**LCB1 Long chain base biosynthesis protein 1, Arabidopsis thaliana**

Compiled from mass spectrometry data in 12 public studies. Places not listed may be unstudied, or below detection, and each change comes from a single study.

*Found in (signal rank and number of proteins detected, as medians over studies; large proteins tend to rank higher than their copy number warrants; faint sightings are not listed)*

- root | #2900 of 6600 (5 studies, 2200 to 3200)
- whole plant | #3100 of 6500 (3 studies, 2800 to 6900)
- seed | #3600 of 7800 (1 study)
- seedling | #2900 of 5000 (2 studies, 2300 to 3500)

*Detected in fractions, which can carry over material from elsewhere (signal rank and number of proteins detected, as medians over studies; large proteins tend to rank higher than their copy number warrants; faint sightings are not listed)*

- seed, monosomes | #1400 of 5900 (1 study)
- seed, polysomes | #1500 of 5300 (1 study)

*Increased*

- Cvi-0 vs Col-0, imbibed seeds, monosomal fraction — seeds of Arabidopsis thaliana accession Cvi-0 vs seeds of Arabidopsis thaliana accession Col-0 — 2.6× (n=3)
- nitrogen starvation vs control with nitrogen, in atg5 knockout — Arabidopsis thaliana plants — 2.4× (n=4)